== K9K429 (78 kDa glucose-regulated protein-like protein), Equus caballus ==

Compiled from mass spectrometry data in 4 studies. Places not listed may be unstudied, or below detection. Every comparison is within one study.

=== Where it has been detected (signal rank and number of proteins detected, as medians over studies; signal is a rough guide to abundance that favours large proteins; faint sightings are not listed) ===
- yolk sac fluid; no. 39 of 660 (1 study)
- seminal plasma; no. 120 of 550 (1 study)
- blood serum; no. 54 of 110 (1 study)

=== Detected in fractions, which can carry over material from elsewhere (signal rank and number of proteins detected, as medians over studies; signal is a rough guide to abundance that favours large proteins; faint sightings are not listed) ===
- superficial digital flexor tendon, fascicles; no. 37 of 230 (1 study)
- superficial digital flexor tendon, interfascicular matrix; no. 76 of 370 (1 study)